Title: gyrB (DNA gyrase subunit B) in Clostridioides difficile

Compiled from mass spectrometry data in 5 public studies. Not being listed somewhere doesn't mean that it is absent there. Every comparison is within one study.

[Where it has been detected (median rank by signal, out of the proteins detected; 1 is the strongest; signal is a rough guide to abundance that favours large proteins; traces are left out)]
- spores — no. 130 of 1100 (1 study)
- cultured cells (Clostridioides difficile with Agathobacter rectalis) — no. 290 of 1700 (1 study)
- cultured cells — no. 360 of 1600 (3 studies, 290 to 590)

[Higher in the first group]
- co-culture with Bifidobacterium longum (separated by transwell membrane, 10 h) vs monoculture [Clostridioides difficile ATCC 9689 cells grown in RCM medium in a transwell bottom chamber]: 1.7x (n=4)